## Helicobacter pylori tolB Tol-Pal system protein TolB

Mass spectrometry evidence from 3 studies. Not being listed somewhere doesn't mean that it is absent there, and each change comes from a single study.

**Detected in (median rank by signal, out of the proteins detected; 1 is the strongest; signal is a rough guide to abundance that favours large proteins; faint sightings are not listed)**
cultured cells: no. 480 of 1100 (3 studies, 330 to 730)

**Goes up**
trypsin shaving vs no trypsin, 10 min, unfixed cells, in shaving supernatant of live Helicobacter pylori strain J99 cells: 3.2x (n=4)
trypsin shaving vs no trypsin, 20 min, unfixed cells, in shaving supernatant of live Helicobacter pylori strain J99 cells: 2.5x (n=4)
trypsin shaving vs no trypsin, 30 min, unfixed cells, in shaving supernatant of live Helicobacter pylori strain J99 cells: 2.9x (n=4)
trypsin shaving vs no trypsin, 10 min, PFA-fixed cells, in shaving supernatant of live Helicobacter pylori strain J99 cells: 3.9x (n=4)
trypsin shaving vs no trypsin, 30 min, PFA-fixed cells, in shaving supernatant of live Helicobacter pylori strain J99 cells: 6x (n=4)